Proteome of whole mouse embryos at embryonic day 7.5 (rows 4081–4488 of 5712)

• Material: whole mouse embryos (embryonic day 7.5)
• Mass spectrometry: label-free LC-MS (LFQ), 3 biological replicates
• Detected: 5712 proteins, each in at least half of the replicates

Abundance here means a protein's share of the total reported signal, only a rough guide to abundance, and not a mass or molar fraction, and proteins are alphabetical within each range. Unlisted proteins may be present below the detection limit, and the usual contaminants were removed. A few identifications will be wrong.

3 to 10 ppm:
RIKEN cDNA 2700097O09 gene (2700097O09Rik) [Q6PGK3]; Alpha-1B-glycoprotein (A1bg) [Q19LI2]; Alpha- and gamma-adaptin-binding protein p34 (Aagab) [Q8R2R3]; Protein AAR2 homolog (Aar2) [Q9D2V5]; L-aminoadipate-semialdehyde dehydrogenase-phosphopantetheinyl transferase (Aasdhppt) [Q9CQF6]; ATP-binding cassette sub-family B member 6 (Abcb6) [Q9DC29]; Multidrug resistance-associated protein 1 (Abcc1) [O35379]; Lysophosphatidylserine lipase ABHD12 (Abhd12) [Q99LR1]; Acyl-coenzyme A thioesterase 8 (Acot8) [P58137]; Acyl-coenzyme A thioesterase 9, mitochondrial (Acot9/Acot10) [Q9R0X4]; Actin-related protein 8 (Actr8) [Q8R2S9]; Double-stranded RNA-specific adenosine deaminase (Adar) [Q99MU3]; tRNA-specific adenosine deaminase 1 (Adat1) [Q9JHI2]; Zinc finger protein AEBP2 (Aebp2) [Q9Z248]; Aftiphilin (Aftph) [Q80WT5]; Arf-GAP with GTPase, ANK repeat and PH domain-containing protein 3 (Agap3) [Q8VHH5].
Protein argonaute-1 (Ago1) [Q8CJG1]; Ankyrin repeat domain-containing protein 13A (Ankrd13a) [Q80UP5]; Annexin A3 (Anxa3) [O35639]; AP-1 complex subunit sigma-1A (Ap1s1) [P61967]; Apoptotic protease-activating factor 1 (Apaf1) [O88879]; ADP-ribosylation factor-related protein 1 (Arfrp1) [Q8BXL7]; Rho GTPase-activating protein 12 (Arhgap12) [Q8C0D4]; Rho GTPase-activating protein 21 (Arhgap21) [Q6DFV3]; Rho GTPase-activating protein 28 (Arhgap28) [Q8BN58]; Protein ARK2N (Ark2n) [Q8BH50]; ARL14 effector protein (Arl14ep) [Q8BIX3]; Armadillo repeat containing, X-linked 4 (Armcx4) [E9PWM3]; Aryl hydrocarbon receptor nuclear translocator (Arnt) [P53762]; Arpin (Arpin) [Q9D0A3]; Splicing regulator ARVCF (Arvcf) [P98203]; Histone chaperone ASF1A (Asf1a) [Q9CQE6].
Autophagy protein 5 (Atg5) [Q99J83]; Calcium-transporting ATPase type 2C member 1 (Atp2c1) [Q80XR2]; Renin receptor (Atp6ap2) [Q9CYN9]; Copper-transporting ATPase 1 (Atp7a) [Q64430]; Ataxin-7-like protein 3B (Atxn7l3b) [Q3UD01]; BRISC and BRCA1-A complex member 1 (Babam1) [Q3UI43]; BAR/IMD domain-containing adapter protein 2 (Baiap2) [Q8BKX1]; Branched-chain alpha-ketoacid dehydrogenase kinase (Bckdk) [O55028]; Breakpoint cluster region protein (Bcr) [Q6PAJ1]; Protein bicaudal D homolog 2 (Bicd2) [Q921C5]; BH3-interacting domain death agonist (Bid) [P70444]; UPF0696 protein C11orf68 homolog (Bles03) [Q8VD62]; Biliverdin reductase A (Blvra) [Q9CY64]; Bromodomain-containing protein 1 (Brd1) [G5E8P1]; Breast cancer metastasis-suppressor 1 homolog (Brms1) [Q99N20]; Caspase activity and apoptosis inhibitor 1 (Caap1) [Q8VDY9].
VWFA and cache domain-containing protein 1 (Cachd1) [Q6PDJ1]; Splicing factor Cactin (Cactin) [Q9CS00]; Protein CASC3 (Casc3) [Q8K3W3]; Calpastatin (Cast) [P51125]; Carbonyl reductase [NADPH] 3 (Cbr3) [Q8K354]; Coiled-coil domain-containing protein 137 (Ccdc137) [Q8R0K4]; Protein Daple (Ccdc88c) [Q6VGS5]; Coiled-coil domain-containing protein 90B, mitochondrial (Ccdc90b) [Q8C3X2]; G2/mitotic-specific cyclin-B2 (Ccnb2) [P30276]; Cyclin-K (Ccnk) [O88874]; Cyclin-dependent kinase 6 (Cdk6) [Q64261]; Cyclin-dependent kinase inhibitor 1C (Cdkn1c) [P49919]; Homeobox protein CDX-2 (Cdx2) [P43241]; Centromere protein H (Cenph) [Q9QYM8]; Centrosomal protein of 97 kDa (Cep97) [Q9CZ62]; Centrin-3 (Cetn3) [O35648].
Small ribosomal subunit protein mS37 (Chchd1) [Q9CQA6]; Choline kinase alpha (Chka) [O54804]; Rab proteins geranylgeranyltransferase component A 1 (Chm) [Q9QXG2]; Charged multivesicular body protein 2a (Chmp2a) [Q9DB34]; Charged multivesicular body protein 2b (Chmp2b) [Q8BJF9]; Chromatin accessibility complex protein 1 (Chrac1) [Q9JKP8]; Cip1-interacting zinc-finger protein (Ciz1) [Q70KX6]; Cyclin-dependent kinases regulatory subunit 1 (Cks1b) [P61025]; Cyclin-dependent kinases regulatory subunit 2 (Cks2) [P56390]; CLK4-associating serine/arginine rich protein (Clasrp) [Q8CFC7]; Claudin-7 (Cldn7) [Q9Z261]; CAP-Gly domain-containing linker protein 2 (Clip2) [Q9Z0H8]; Citramalyl-CoA lyase, mitochondrial (Clybl) [Q8R4N0]; COX assembly mitochondrial protein homolog (Cmc1) [Q9CPZ8]; Metal transporter CNNM3 (Cnnm3) [Q32NY4]; Conserved oligomeric Golgi complex subunit 6 (Cog6) [Q8R3I3].
COMM domain-containing protein 5 (Commd5) [Q8R395]; COMM domain-containing protein 6 (Commd6) [Q3V4B5]; COMM domain-containing protein 8 (Commd8) [Q9CZG3]; Ubiquinone biosynthesis O-methyltransferase, mitochondrial (Coq3) [Q8BMS4]; Ubiquinone biosynthesis protein COQ4 homolog, mitochondrial (Coq4) [Q8BGB8]; Heme A synthase COX15 (Cox15) [Q8BJ03]; Serine/threonine-protein phosphatase CPPED1 (Cpped1) [Q8BFS6]; Protein cereblon (Crbn) [Q8C7D2]; Homeobox protein cut-like 1 (Cux1) [P53564]; Disabled homolog 2-interacting protein (Dab2ip) [Q3UHC7]; Death-associated protein kinase 3 (Dapk3) [O54784]; Dynactin subunit 6 (Dctn6) [Q9WUB4]; DDRGK domain-containing protein 1 (Ddrgk1) [Q80WW9]; Probable ATP-dependent RNA helicase DDX28 (Ddx28) [Q9CWT6]; DENN domain-containing protein 4C (Dennd4c) [A6H8H2]; Decreased expression in renal and prostate cancer protein (Derpc) [P0CG14].
Desmin (Des) [P31001]; Dehydrogenase/reductase SDR family member 13 (Dhrs13) [Q5SS80]; Protein diaphanous homolog 3 (Diaph3) [Q9Z207]; Disks large homolog 3 (Dlg3) [P70175]; Protein DPCD (Dpcd) [Q8BPA8]; Diphthine methyl ester synthase (Dph5) [Q9CWQ0]; Protein C-mannosyl-transferase DPY19L1 (Dpy19l1) [A6X919]; D-aminoacyl-tRNA deacylase 1 (Dtd1) [Q9DD18]; D-aminoacyl-tRNA deacylase 2 (Dtd2) [Q8BHA3]; Dual specificity protein phosphatase 12 (Dusp12) [Q9D0T2]; Dual specificity protein phosphatase 3 (Dusp3) [Q9D7X3]; Cytoplasmic dynein 2 heavy chain 1 (Dync2h1) [Q45VK7]; Nondiscriminating glutamyl-tRNA synthetase EARS2, mitochondrial (Ears2) [Q9CXJ1]; Protein ecdysoneless homolog (Ecd) [Q9CS74]; Evolutionarily conserved signaling intermediate in Toll pathway, mitochondrial (Ecsit) [Q9QZH6]; Ephrin-B1 (Efnb1) [P52795].
eIF-2-alpha kinase GCN2 (Eif2ak4) [Q9QZ05]; Eukaryotic translation initiation factor 2 subunit 3, Y-linked (Eif2s3y) [Q9Z0N2]; Eukaryotic translation initiation factor 4E-binding protein 2 (Eif4ebp2) [P70445]; ELAV-like protein 2 (Elavl2) [Q60899]; Very long chain fatty acid elongase 1 (Elovl1) [Q9JLJ5]; Elongator complex protein 6 (Elp6) [Q8BK75]; Echinoderm microtubule-associated protein-like 2 (Eml2) [Q7TNG5]; Endonuclease G, mitochondrial (Endog) [O08600]; Eomesodermin homolog (Eomes) [O54839]; Epidermal growth factor receptor kinase substrate 8-like protein 2 (Eps8l2) [Q99K30]; Ergosterol biosynthetic protein 28 homolog (Erg28) [Q9ERY9]; Endoplasmic reticulum-Golgi intermediate compartment protein 3 (Ergic3) [Q9CQE7]; Erlin-1 (Erlin1) [Q91X78]; Extended synaptotagmin-1 (Esyt1) [Q3U7R1]; Ecotropic viral integration site 5 protein (Evi5) [P97366]; Protein phosphatase EYA3 (Eya3) [P97480].
Fumarylacetoacetase (Fah) [P35505]; F-box only protein 38 (Fbxo38) [Q8BMI0]; Ferrochelatase, mitochondrial (Fech) [P22315]; FIGNL1-interacting regulator of recombination and mitosis (Firrm) [Q3TQQ9]; Flt3-interacting zinc finger protein 1 (Fiz1) [Q9WTJ4]; Folliculin (Flcn) [Q8QZS3]; Formin-like protein 2 (Fmnl2) [A2APV2]; Ferric-chelate reductase 1 (FRRS1) [Q8K385]; G2/M phase-specific E3 ubiquitin-protein ligase (G2e3) [Q5RJY2]; Gamma-aminobutyric acid receptor-associated protein-like 2 (Gabarapl2) [P60521]; GA-binding protein subunit beta-1 (Gabpb1) [Q00420]; Glutamine amidotransferase-like class 1 domain-containing protein 1 (Gatd1) [Q8BFQ8]; 1,4-alpha-glucan-branching enzyme (Gbe1) [Q9D6Y9]; FAD-linked sulfhydryl oxidase ALR (Gfer) [P56213]; Beta-galactosidase (Glb1) [P23780]; Glucocorticoid modulatory element-binding protein 2 (Gmeb2) [P58929].
Guanine nucleotide-binding protein G(q) subunit alpha (Gnaq) [P21279]; Golgi-associated PDZ and coiled-coil motif-containing protein (Gopc) [Q8BH60]; Gephyrin (Gphn) [Q8BUV3]; GPN-loop GTPase 3 (Gpn3) [Q9D3W4]; Alanine aminotransferase 2 (Gpt2) [Q8BGT5]; General transcription factor IIH subunit 2 (Gtf2h2) [Q9JIB4]; PTB domain-containing engulfment adapter protein 1 (Gulp1) [Q8K2A1]; Hydroxyacylglutathione hydrolase, mitochondrial (Hagh) [Q99KB8]; Heme-binding protein 1 (Hebp1) [Q9R257]; DNA helicase B (Helb) [Q6NVF4]; Methyltransferase HEMK2 (Hemk2) [Q6SKR2]; Beta-hexosaminidase subunit alpha (Hexa) [P29416]; Hypoxia-inducible factor 1-alpha inhibitor (Hif1an) [Q8BLR9]; Protein HIRA (Hira) [Q61666]; Protein Hook homolog 2 (Hook2) [Q7TMK6]; Hemopexin (Hpx) [Q91X72].
(3R)-3-hydroxyacyl-CoA dehydrogenase (Hsd17b8) [P50171]; Heat shock factor protein 1 (Hsf1) [P38532]; Isoamyl acetate-hydrolyzing esterase 1 homolog (Iah1) [Q9DB29]; Little elongation complex subunit 2 (Ice2) [Q3UZ18]; Interferon-related developmental regulator 2 (Ifrd2) [Q9D8U0]; Intraflagellar transport protein 140 homolog (Ift140) [E9PY46]; Intraflagellar transport protein 22 homolog (Ift22) [Q9DAI2]; Intraflagellar transport protein 56 (Ift56) [Q8BS45]; Insulin-like growth factor 2 (Igf2) [P09535]; Ig gamma-3 chain C region (Ighg3) [P03987]; Inhibitor of nuclear factor kappa-B kinase subunit beta (Ikbkb) [O88351]; NF-kappa-B essential modulator (Ikbkg) [O88522]; Importin-13 (Ipo13) [Q8K0C1]; Interferon regulatory factor 3 (Irf3) [P70671]; Iron-sulfur cluster assembly 1 homolog, mitochondrial (Isca1) [Q9D924]; Integrin alpha-3 (Itga3) [Q62470].
JmjC domain-containing protein 8 (Jmjd8) [Q3TA59]; KAT8 regulatory NSL complex subunit 3 (Kansl3) [A2RSY1]; Histone acetyltransferase KAT8 (Kat8) [Q9D1P2]; Katanin p80 WD40 repeat-containing subunit B1 (Katnb1) [Q8BG40]; Kelch repeat and BTB domain-containing protein 8 (Kbtbd8) [Q3UQV5]; E3 ubiquitin-protein ligase KCMF1 (Kcmf1) [Q80UY2]; BTB/POZ domain-containing protein KCTD15 (Kctd15) [Q8K0E1]; ER lumen protein-retaining receptor 1 (Kdelr1/Kdelr2) [Q99JH8]; Lysine-specific demethylase 4A (Kdm4a) [Q8BW72]; Lysine-specific demethylase 5A (Kdm5a) [Q3UXZ9]; 3-ketodihydrosphingosine reductase (Kdsr) [Q6GV12]; Kelch-like ECH-associated protein 1 (Keap1) [Q9Z2X8]; Protein KHNYN (Khnyn) [Q80U38]; Kinesin-like protein KIF3A (Kif3a) [P28741]; Kinesin-like protein KIF7 (Kif7) [B7ZNG0]; Small kinetochore-associated protein (Knstrn) [Q9D9Z1].
L-2-hydroxyglutarate dehydrogenase, mitochondrial (L2hgdh) [Q91YP0]; Ladinin-1 (Lad1) [P57016]; Low-density lipoprotein receptor (Ldlr) [P35951]; Lipoyl synthase, mitochondrial (Lias) [Q99M04]; Protein LLP homolog (Llph) [Q9D945]; VIP36-like protein (Lman2l) [P59481]; Lmo7 protein (Lmo7) [B7ZN52]; Endoplasmic reticulum junction formation protein lunapark (Lnpk) [Q7TQ95]; Lon protease homolog 2, peroxisomal (Lonp2) [Q9DBN5]; Leucine-rich repeat-containing protein 57 (Lrrc57) [Q9D1G5]; MAD2L1-binding protein (Mad2l1bp) [Q9DCX1]; Membrane-associated guanylate kinase, WW and PDZ domain-containing protein 1 (Magi1) [Q6RHR9]; MAP3K12-binding inhibitory protein 1 (Mbip) [Q99LQ1]; Membrane-bound acylglycerophosphatidylinositol O-acyltransferase MBOAT7 (Mboat7) [Q8CHK3]; Protein MCM10 homolog (Mcm10) [Q0VBD2]; Microspherule protein 1 (Mcrs1) [Q99L90].
Calcium uniporter protein, mitochondrial (Mcu) [Q3UMR5]; Mediator of RNA polymerase II transcription subunit 29 (Med29) [Q9DB91]; Mesoderm-specific transcript protein (Mest) [Q07646]; Mitochondrial fission factor (Mff) [Q6PCP5]; Protein MMS22-like (Mms22l) [B1AUR6]; MOB kinase activator 3A (Mob3a) [Q8BSU7]; 55 kDa erythrocyte membrane protein (Mpp1) [P70290]; Large ribosomal subunit protein uL30m (Mrpl30) [Q9D7N6]; Large ribosomal subunit protein mL55 (Mrpl55) [Q9CZ83]; Small ribosomal subunit protein bS18m (Mrps18c) [Q8R2L5]; Myocardin-related transcription factor B (Mrtfb) [P59759]; Myb/SANT-like DNA-binding domain-containing protein 2 (Msantd2) [Q6NZR2]; Mevalonate kinase (Mvk) [Q9R008]; Myosin, light chain 12A, regulatory, non-sarcomeric (Myl12a) [Q6ZWQ9]; SOSS complex subunit B1 (Nabp2) [Q8R2Y9]; N-acylneuraminate-9-phosphatase (Nanp) [Q9CPT3].
NADH dehydrogenase [ubiquinone] 1 alpha subcomplex subunit 11 (Ndufa11) [Q9D8B4]; NADH dehydrogenase [ubiquinone] 1 alpha subcomplex assembly factor 3 (Ndufaf3) [Q9JKL4]; NADH:ubiquinone oxidoreductase core subunit V3 (Ndufv3) [Q3U422]; Protein NEDD1 (Nedd1) [P33215]; Serine/threonine-protein kinase Nek1 (Nek1) [P51954]; Nuclear transcription factor Y subunit beta (Nfyb) [P63139]; Death domain-containing membrane protein NRADD (Nradd) [Q8CJ26]; Kinetochore-associated protein NSL1 homolog (Nsl1) [Q8K305]; Protein FAN (Nsmaf) [O35242]; Non-structural maintenance of chromosomes element 1 homolog (Nsmce1) [Q9D720]; Non-structural maintenance of chromosomes element 3 homolog (Nsmce3) [Q9CPR8]; Nuclear speckle splicing regulatory protein 1 (Nsrp1) [Q5NCR9]; Protein numb homolog (Numb) [Q9QZS3]; Nucleolar and spindle-associated protein 1 (Nusap1) [Q9ERH4]; Osteoclast-stimulating factor 1 (Ostf1) [Q62422]; Oxidation resistance protein 1 (Oxr1) [E9Q0A7].
Paralemmin A kinase anchor protein (Pakap) [F7AA26]; Presenilin-associated rhomboid-like protein, mitochondrial (Parl) [Q5XJY4]; InaD-like protein (Patj) [Q63ZW7]; PAX-interacting protein 1 (Paxip1) [Q6NZQ4]; Phosphatidylcholine transfer protein (Pctp) [P53808]; Programmed cell death protein 2-like (Pdcd2l) [Q8C5N5]; Myomegalin (Pde4dip) [Q80YT7]; Platelet-derived growth factor receptor alpha (Pdgfra) [P26618]; PDZ domain-containing protein 8 (Pdzd8) [B9EJ80]; Peroxisomal ATPase PEX1 (Pex1) [Q5BL07]; Peroxisomal targeting signal 1 receptor (Pex5) [O09012]; Profilin-2 (Pfn2) [Q9JJV2]; Phagosome assembly factor 1 (Phaf1) [Q922R1]; Phosphatidylinositol 4-kinase beta (Pi4kb) [Q8BKC8]; E3 SUMO-protein ligase PIAS2 (Pias2) [Q8C5D8]; PIN2/TERF1-interacting telomerase inhibitor 1 (Pinx1) [Q9CZX5].
Phosphatidylinositol 5-phosphate 4-kinase type-2 gamma (Pip4k2c) [Q91XU3]; Group XIIB secretory phospholipase A2-like protein (Pla2g12b) [Q99P27]; 1-phosphatidylinositol 4,5-bisphosphate phosphodiesterase eta-1 (Plch1) [Q4KWH5]; 5'-3' exonuclease PLD3 (Pld3) [O35405]; Pleckstrin homology domain-containing family F member 1 (Plekhf1) [Q3TB82]; Plasminogen (Plg) [P20918]; DNA-directed RNA polymerase II subunit RPB9 (Polr2i) [P60898]; Protoporphyrinogen oxidase (Ppox) [P51175]; Serine/threonine-protein phosphatase 2A 55 kDa regulatory subunit B delta isoform (Ppp2r2d) [Q925E7]; Lysosomal thioesterase PPT2 (Ppt2) [O35448]; Protein arginine N-methyltransferase 9 (Prmt9) [Q3U3W5]; Proline-rich protein 12 (Prr12) [E9PYL2]; 26S proteasome non-ATPase regulatory subunit 10 (Psmd10) [Q9Z2X2]; Protein prenyltransferase alpha subunit repeat containing 1 (Ptar1) [E9QAB6]; Pentatricopeptide repeat-containing protein 2, mitochondrial (Ptcd2) [Q8R3K3]; Phosphatidylinositol 3,4,5-trisphosphate 3-phosphatase and dual-specificity protein phosphatase PTEN (Pten) [O08586].
Prostaglandin reductase 1 (Ptgr1) [Q91YR9]; Prostaglandin reductase 2 (Ptgr2) [Q8VDQ1]; Prostate tumor-overexpressed gene 1 protein homolog (Ptov1) [Q91VU8]; Tyrosine-protein phosphatase non-receptor type 14 (Ptpn14) [Q62130]; Receptor-type tyrosine-protein phosphatase kappa (Ptprk) [P35822]; Transcriptional activator protein Pur-alpha (Pura) [P42669]; Ester hydrolase C11orf54 homolog (Q91V76); Ras-related protein Rab-23 (Rab23) [P35288]; Rab-3A-interacting protein (Rab3ip) [Q68EF0]; Ras-related protein Rab-5B (Rab5b) [P61021]; Rab-like protein 3 (Rabl3) [Q9D4V7]; E3 ubiquitin-protein ligase RAD18 (Rad18) [Q9QXK2]; Ral GTPase-activating protein subunit beta (Ralgapb) [Q8BQZ4]; Ras-specific guanine nucleotide-releasing factor RalGPS2 (Ralgps2) [Q9ERD6]; RNA guanine-N7 methyltransferase activating subunit (Ramac) [Q9CQY2]; Rap guanine nucleotide exchange factor (GEF) 6 (Rapgef6) [Q5NCJ4].
Ras association (RalGDS/AF-6) and pleckstrin homology domains 1 (Raph1) [F2Z3U3]; RNA-binding protein 38 (Rbm38) [Q62176]; RNA-binding motif protein, X chromosome (Rbmx) [Q9WV02]; RCC1 and BTB domain-containing protein 1 (Rcbtb1) [Q6NXM2]; REST corepressor 1 (Rcor1) [Q8CFE3]; N-acylglucosamine 2-epimerase (Renbp) [P82343]; Arginine-glutamic acid dipeptide repeats protein (Rere) [Q80TZ9]; Retroelement silencing factor 1 (Resf1) [Q5DTW7]; Required for excision 1-B domain-containing protein (Rex1bd) [Q9CYZ6]; Transcription factor RFX3 (Rfx3) [P48381]; Regulator of G-protein signaling 10 (Rgs10) [Q9CQE5]; Rho-related GTP-binding protein RhoC (Rhoc) [Q62159]; RILP-like protein 1 (Rilpl1) [Q9JJC6]; RecQ-mediated genome instability protein 1 (Rmi1) [Q9D4G9]; E3 ubiquitin-protein ligase RNF126 (Rnf126) [Q91YL2]; Putative RNA polymerase II subunit B1 CTD phosphatase Rpap2 (Rpap2) [Q8VC34].
Ribonuclease P protein subunit p25-like protein (Rpp25l) [Q99JH1]; Ribosomal protein S6 kinase beta-1 (Rps6kb1) [Q8BSK8]; NAD(P)H oxidoreductase RTN4IP1, mitochondrial (Rtn4ip1) [Q924D0]; Protein RUFY3 (Rufy3) [Q9D394]; Histone deacetylase complex subunit SAP30 (Sap30) [O88574]; Splicing factor, arginine/serine-rich 19 (Scaf1) [Q5U4C3]; Sec1 family domain-containing protein 2 (Scfd2) [Q8BTY8]; Sodium channel and clathrin linker 1 (Sclt1) [G5E861]; Syntenin-1 (Sdcbp) [O08992]; Sentrin-specific protease 1 (Senp1) [P59110]; Septin-8 (Septin8) [Q8CHH9]; Alpha-2-antiplasmin (Serpinf2) [Q61247]; Serine/threonine-protein kinase Sgk3 (Sgk3) [Q9ERE3]; Endophilin-B2 (Sh3glb2) [Q8R3V5]; SHC SH2 domain-binding protein 1 (Shcbp1) [Q9Z179]; SKA complex subunit 2 (Ska2) [Q9CR46].
Solute carrier family 12 member 9 (Slc12a9) [Q99MR3]; Zinc transporter 7 (Slc30a7) [Q9JKN1]; Acetyl-coenzyme A transporter 1 (Slc33a1) [Q99J27]; Sodium-coupled neutral amino acid symporter 1 (Slc38a1) [Q8K2P7]; Pre-mRNA-splicing factor SLU7 (Slu7) [Q8BHJ9]; Stromal membrane-associated protein 2 (Smap2) [Q7TN29]; Nonsense-mediated mRNA decay factor SMG7 (Smg7) [Q5RJH6]; Histone-lysine N-methyltransferase SMYD3 (Smyd3) [Q9CWR2]; Synaptosomal-associated protein 29 (Snap29) [Q9ERB0]; snRNA-activating protein complex subunit 4 (Snapc4) [Q8BP86]; SNARE-associated protein Snapin (Snapin) [Q9Z266]; U4/U6.U5 small nuclear ribonucleoprotein 27 kDa protein (Snrnp27) [Q8K194]; Sorting nexin-30 (Snx30) [Q8CE50]; Sorting nexin-8 (Snx8) [Q8CFD4]; Protein Spindly (Spdl1) [Q923A2]; Cytospin-A (Specc1l) [Q2KN98].
Single-stranded DNA-binding protein 3 (Ssbp3) [Q9D032]; Signal transducing adapter molecule 2 (Stam2) [O88811]; Signal transducer and activator of transcription 3 (Stat3) [P42227]; STING ER exit protein (Steep1) [Q8VDP2]; Surfeit locus protein 1 (Surf1) [P09925]; Pre-mRNA-splicing factor SYF2 (Syf2) [Q9D198]; Transcription initiation factor TFIID subunit 5 (Taf5) [Q8C092]; TAF5-like RNA polymerase II p300/CBP-associated factor-associated factor 65 kDa subunit 5L (Taf5l) [Q91WQ5]; TATA box-binding protein-like 1 (Tbpl1) [P62340]; Transcription factor E2-alpha (Tcf3) [E9PVV1]; G/T mismatch-specific thymine DNA glycosylase (Tdg) [P56581]; Transcription elongation factor, mitochondrial (Tefm) [Q5SSK3]; Teneurin-3 (Tenm3) [Q9WTS6]; Activator protein 4 (Tfap4) [Q9JIZ5]; Transcription factor E3 (Tfe3) [Q64092]; TGF-beta receptor type-1 (Tgfbr1) [Q64729].
THAP domain-containing protein 11 (Thap11) [Q9JJD0]; Cytotoxic granule associated RNA binding protein TIA1 (Tia1) [P52912]; Mitochondrial import inner membrane translocase subunit Tim10 (Timm10) [P62073]; Complex I assembly factor TIMMDC1, mitochondrial (Timmdc1) [Q8BUY5]; TLC domain-containing protein 1 (Tlcd1) [Q99JT6]; Transmembrane 9 superfamily member 1 (Tm9sf1) [Q9DBU0]; Complex I assembly factor TMEM126B, mitochondrial (Tmem126b) [Q9D1R1]; Transmembrane protein 47 (Tmem47) [Q9JJG6]; Transmembrane protein 88 (Tmem88) [Q9D0N8]; Tumor necrosis factor alpha-induced protein 8 (Tnfaip8) [Q921Z5]; Trinucleotide repeat-containing gene 6A protein (Tnrc6a) [Q3UHK8]; Trinucleotide repeat-containing gene 6C protein (Tnrc6c) [Q3UHC0]; Toll-interacting protein (Tollip) [Q9QZ06]; EKC/KEOPS complex subunit Tp53rkb (Tp53rkb) [Q99PW4]; Tumor protein p63-regulated gene 1-like protein (Tprg1l) [Q9DBS2]; Trafficking protein particle complex subunit 1 (Trappc1) [Q5NCF2].
Trafficking protein particle complex subunit 13 (Trappc13) [Q3TIR1]; Trafficking protein particle complex subunit 6B (Trappc6b) [Q9D289]; Tripartite motif-containing protein 59 (Trim59) [Q922Y2]; tRNA (guanine(10)-N(2))-methyltransferase TRMT11 (Trmt11) [Q9CWH5]; TSC22 domain family protein 4 (Tsc22d4) [Q9EQN3]; Testis-specific Y-encoded-like protein 1 (Tspyl1) [O88852]; TELO2-interacting protein 1 homolog (Tti1) [Q91V83]; Tubby-related protein 3 (Tulp3) [O88413]; Dolichyl-diphosphooligosaccharide--protein glycosyltransferase subunit TUSC3 (Tusc3) [Q8BTV1]; Thioredoxin domain-containing protein 15 (Txndc15) [Q6P6J9]; NEDD8-conjugating enzyme UBE2F (Ube2f) [Q9CY34]; Ubiquitin-conjugating enzyme E2 G2 (Ube2g2) [P60605]; Upstream-binding protein 1 (Ubp1) [Q811S7]; E3 ubiquitin-protein ligase UBR3 (Ubr3) [Q5U430]; Ubiquinol-cytochrome c reductase complex assembly factor 1 (Uqcc1) [Q9CWU6]; Ubiquinol-cytochrome c reductase complex assembly factor 2 (Uqcc2) [Q9CQY6].
Upstream stimulatory factor 1 (Usf1) [Q61069]; Ubiquitin carboxyl-terminal hydrolase 1 (Usp1) [Q8BJQ2]; Ubiquitin carboxyl-terminal hydrolase 22 (Usp22) [Q5DU02]; rRNA-processing protein UTP23 homolog (Utp23) [Q9CX11]; Vacuolar protein sorting-associated protein 16 homolog (Vps16) [Q920Q4]; Vacuolar protein sorting-associated protein 18 homolog (Vps18) [Q8R307]; Vacuolar protein sorting-associated protein 41 homolog (Vps41) [Q5KU39]; Vacuolar protein sorting-associated protein 72 homolog (Vps72) [Q62481]; WW domain-containing adapter protein with coiled-coil (Wac) [Q924H7]; Actin-binding protein WASF1 (Wasf1) [Q8R5H6]; WASH complex subunit 3 (Washc3) [Q9CR27]; WD repeat-containing protein 35 (Wdr35) [Q8BND3]; WD repeat-containing protein 89 (Wdr89) [Q9D0R9]; Protein YIPF5 (Yipf5) [Q9EQQ2]; Threonylcarbamoyl-AMP synthase (Yrdc) [Q3U5F4]; 3'-5' RNA helicase YTHDC2 (Ythdc2) [B2RR83].
Zinc finger and BTB domain-containing protein 1 (Zbtb1) [Q91VL9]; Zinc finger, C3H1-type containing (Zfc3h1) [B2RT41]; Zinc finger protein 266 (Zfp266) [E9Q2S7]; Zinc finger protein 362 (Zfp362) [B1ASA5]; Zinc finger, MYM domain containing 1 (Zmym1) [Q3TJB1]; Zinc finger protein 385A (Znf385a) [Q8VD12]; E3 SUMO-protein ligase ZNF451 (Znf451) [Q8C0P7]; Zinc finger SWIM domain-containing protein 8 (Zswim8) [Q3UHH1].